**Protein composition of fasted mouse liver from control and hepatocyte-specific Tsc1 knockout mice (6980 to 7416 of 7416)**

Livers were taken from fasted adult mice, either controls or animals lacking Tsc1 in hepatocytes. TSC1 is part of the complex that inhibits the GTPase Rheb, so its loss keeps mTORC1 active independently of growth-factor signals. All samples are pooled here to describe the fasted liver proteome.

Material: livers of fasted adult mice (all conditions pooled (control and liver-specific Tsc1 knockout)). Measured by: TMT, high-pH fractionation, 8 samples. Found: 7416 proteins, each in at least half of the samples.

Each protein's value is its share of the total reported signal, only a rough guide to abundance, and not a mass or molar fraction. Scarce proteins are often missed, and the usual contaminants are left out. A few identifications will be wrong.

gene_name	share (ppm)
Ag2	5.3
Mpv17l2	5.3
Kiaa0513	5.3
Ttf1	5.3
Epb41l4b	5.3
Gas7	5.3
Ormdl1	5.2
Atr	5.2
Sntg2	5.2
Fcgr2	5.2
Phf1	5.2
Nol6	5.2
Olfml3	5.2
Slc26a11	5.2
Haus3	5.1
Alg8	5.1
Vill	5.1
Sparc	5.1
Riok2	5.1
Gnptab	5.1
Rab27b	5.1
Urm1	5.1
Slc23a2	5.1
Rnf126	5.1
Mid1	5.1
F830016B08Rik	5.1
Rnf39	5.1
Myo5a	5.1
Usp27x/Usp22	5.1
Ighv9-2	5.1
Angptl4	5.1
Rpp40	5.1
Cldnd1	5.1
Ccdc88b	5.1
Cic	5.1
Phf8	5.1
Mapk8	5.1
P3h4	5.1
Aldh1l2	5
Cox11	5
Srebf1	5
Pde6d	5
Ttc3	5
Itpkc	5
Tppp3	5
Mras	5
Gp5	5
Eif2ak3	5
Cyp2d40	5
B4galt7	5
Irf7	5
Usp32	4.9
Map4k2	4.9
Abr	4.9
Cdk2/Cdk3	4.9
Ehmt2	4.9
Golph3l	4.9
Ctdspl2	4.9
Dok2	4.8
Mxra7	4.8
Pign	4.8
Gmpr	4.8
Pcolce	4.8
Tomm7	4.8
Mmp19	4.8
Gnb4	4.8
Hbq1b	4.8
Mreg	4.8
Ikbip	4.8
Atg4c	4.8
Plekhm2	4.8
Kiaa0319l	4.7
Eps8	4.7
Hgh1	4.7
Entr1	4.7
Mmrn1	4.7
Npr3	4.7
Rnf5	4.7
Cavin3	4.6
Gtf2a1	4.6
Rassf7	4.6
Hpf1	4.6
Notch1	4.6
Ammecr1l	4.6
Immp1l	4.6
Tor3a	4.6
Ccdc186	4.6
Thap12	4.6
Acta2/Actg2	4.6
Orai3	4.6
Cox7a2	4.5
Rab6b	4.5
Nt5dc2	4.5
Sf3b5	4.5
Eapp	4.5
Slc2a3	4.5
Ly6d	4.5
Fam193a	4.5
Nol3	4.5
Mettl1	4.5
Med11	4.5
Elac1	4.5
Fmo6	4.5
Chlsn	4.5
Tut4	4.4
Adat1	4.4
Ric8b	4.4
4933434E20Rik	4.4
Mfsd1	4.4
Zbtb11	4.4
Fnip1	4.4
Cdhr5	4.4
Bnip2	4.4
Axl	4.3
Mterf4	4.3
P01668	4.3
H2bc3	4.3
Ngfr	4.3
Otud3	4.3
Zfp275	4.3
Rnf115	4.3
Cep104	4.3
H2-Q8	4.3
Nkapd1	4.3
Brf1	4.3
Psen1	4.3
Tmem259	4.3
Kmt2d	4.2
Ighv1-77	4.2
Adprm	4.2
Zfp36l2	4.2
Fam219b	4.2
B3GNT2	4.2
Ifi203	4.2
Brd8	4.2
Lrp2	4.2
Dmac2	4.2
Fkbp10	4.2
Scamp2	4.2
Slc4a2	4.1
Katna1/Katnal1	4.1
Tmem134	4.1
Mvb12a	4.1
Asnsd1	4.1
Ccnd1	4.1
Birc2	4.1
Atf7	4
Gmeb2	4
Zbtb16	4
Lamtor5	4
Synm	4
Desi2	4
Crocc2	4
Lats1	4
Rab11a	4
Gabpb1	3.9
Aox2	3.9
Esr1	3.9
H2-DMb1	3.9
Cdk4	3.9
Icmt	3.9
Polr1e	3.9
Zdhhc13	3.9
Ercc4	3.9
Gtf2h3	3.9
Slco1a6	3.9
1110065P20Rik	3.9
Kifap3	3.9
Rusc1	3.9
Ing2	3.9
Clcn3	3.9
Rttn	3.8
Mast2	3.8
Stk17b	3.8
Mfsd5	3.8
Ly6c2/Ly6c1	3.8
Slc12a6	3.8
Smoc2	3.8
Rbm12b2	3.7
Aar2	3.7
Serac1	3.7
Prkch	3.7
Tie1	3.7
Iglc3	3.7
Mettl25	3.7
Ndst2	3.6
Hdac6	3.6
Nxt1	3.6
Cdr2l	3.6
Lzts3	3.6
Prkar2b	3.6
Stard13	3.6
Mmrn2	3.5
Znf768	3.5
Col6a4	3.5
Taok2	3.5
Sh3tc1	3.5
Ubn1	3.5
Mamdc2	3.5
Mia3	3.5
Lrrc14	3.5
Cuedc2	3.4
Rwdd2b	3.4
Mrm2	3.4
Cyp4f17	3.4
P01660	3.4
Tmem51	3.4
Crtc1	3.4
Mfap2	3.4
Ptcd1	3.3
Nacc2	3.3
Uba52/Ubc/Ubb	3.3
Gtpbp2	3.3
Gramd1c	3.3
Map4k4	3.3
Zmym4	3.3
Sesn1	3.3
Cyp4f16	3.3
Rdh5	3.3
Wls	3.3
Mllt10	3.3
Kifc3	3.2
Eef1akmt4/Eef1akmt4-Ece2	3.2
Supt3	3.2
Vma12	3.2
Smyd2	3.2
Dnm1	3.2
Kmt2a	3.2
Znf335	3.2
Dcp1b	3.1
Lyrm9	3.1
Npc1l1	3.1
C2cd5	3.1
Ncapd3	3.1
Atp13a3	3.1
Ulk1	3.1
Q8C5K5	3.1
Cpeb3	3.1
Mcts2	3
Mapkapk3	3
Dcun1d3	3
Elovl2	3
Slc5a1	3
Aida	3
Actr6	3
Dvl3/Dvl2	3
4930523C07Rik	3
Ankrd52	3
Plscr3	3
Man2a2	3
Fuca2	2.9
Abcc10	2.9
Mad2l1bp	2.9
Zfp39/Zfp2/Znf2	2.9
Capn6	2.9
Xaf1	2.9
S1pr1	2.9
Tmem63a	2.9
Ccnt2	2.9
Hus1	2.9
Arhgef17	2.8
Phactr1	2.8
Tsc22d3	2.8
Tead1	2.8
Ccnl2	2.8
Sash3	2.8
Ube2e3	2.8
Tspan7	2.8
Manea	2.8
Fbxo28	2.8
Rbis	2.8
Rbm15b	2.7
Spats2l	2.7
Mier1	2.7
Mien1	2.7
Mettl15	2.7
Clec11a	2.7
Klhl42	2.7
Arhgef10	2.7
Adcy4	2.7
Dnase2b	2.7
Prss3b	2.6
Fam25a	2.6
Klc3	2.6
Hirip3	2.6
Ntmt1	2.6
Gimap7	2.6
Dhdds	2.6
Rab34	2.6
Ighv1-62-1	2.6
Tmtc2	2.5
Pan3	2.5
Mast4	2.5
Orai1	2.5
Ntaq1	2.5
Gpr39	2.5
Sh3bgr	2.5
Rnd1	2.5
Smim8	2.5
Far1	2.5
Hdac5	2.4
Col2a1	2.4
Nrf1	2.4
Tram2	2.4
Prr3	2.4
Plod2	2.4
Ifi205a	2.4
Cd34	2.4
Edrf1	2.4
Ipo13	2.4
Cyp2c55	2.4
Atp11a	2.4
Tlr2	2.3
Setd7	2.3
Pde5a	2.3
Ncoa1	2.3
Cnot6l	2.3
Med17	2.3
Arhgap10	2.3
Clec12a	2.3
Kcnn2/Kcnn3	2.3
Asb6	2.3
Ecel1	2.2
Calcrl	2.2
Pla2r1	2.2
Aldh1a3	2.2
Dtx2	2.2
Tmem132e	2.2
Elapor1	2.2
Rpia	2.2
Nphp3	2.2
Ubxn8	2.2
Cyth2	2.2
Znf639	2.2
Utp3	2.1
Bap1	2.1
Suco	2.1
Cnpy4	2.1
Sos2	2.1
Fes	2.1
Lage3	2.1
Tlk2/Tlk1	2
H2-T22	2
Gimap3/Gimap5	2
Ern1	2
Septin1	2
Irf5	2
Sp140l2	2
Rusc2	2
Smc1b	2
Igkv8-27	1.9
Mrps36	1.9
Rundc1	1.9
Prkcb	1.9
Zfp72	1.9
Zfp644	1.9
Prpf40b	1.8
Ube2d1	1.8
Csnk1g1	1.8
Plscr4	1.8
Atp2b2	1.8
Ighv9-4	1.8
Osbpl7	1.8
Hnf1b	1.8
Hcfc2	1.8
Prg2	1.8
Ptov1	1.7
Tfcp2	1.7
Ppp2r5b	1.7
Gga3	1.7
Gnptg	1.7
Tinag	1.7
Kat5	1.7
Nek3	1.7
Zfp970	1.7
Armc5	1.7
Maff	1.7
Plekha2	1.6
Tyms	1.6
Usf1	1.6
Mfsd10	1.6
Bpifa2	1.6
Fbxw8	1.6
H1f10	1.6
Gapdhrt2	1.6
Limk2/Limk1	1.6
Nudt13	1.5
Lyrm2	1.5
Daam2	1.5
Mcfd2	1.5
Zfp951	1.5
Gzf1	1.5
Sh2d4b	1.5
Gm20431	1.4
Hspa1a	1.4
Dtna	1.4
Leng8	1.4
Scai	1.4
Fmnl3	1.4
Zmym3	1.4
Mafk	1.4
Znf654	1.3
Ajuba	1.3
Mtrf1l	1.3
Csnk1e	1.3
Zscan21/Zfp62	1.3
Ap1m2	1.3
Mt2	1.3
Eaf1	1.3
Crmp1	1.3
Igkv14-126	1.2
Crppa	1.2
Kit	1.2
Islr	1.2
Smn1	1.2
Hdac4	1.2
Ighv1-75	1.2
Nsmaf	1.1
Utp14b	1.1
Cep250	1.1
Furin	1.1
Mief2	1.1
Smyd3	1.1
Mterf3	1.1
Znf629	1
Znhit3	0.99
Itgb4	0.97
Slc25a26	0.95
Tmem70	0.92
Matr3	0.83
Ighv1-20	0.83
Churc1	0.8
Tanc2	0.76
Trappc2	0.76
Tent2	0.52
Top2a	0.42
Jmjd7	0.14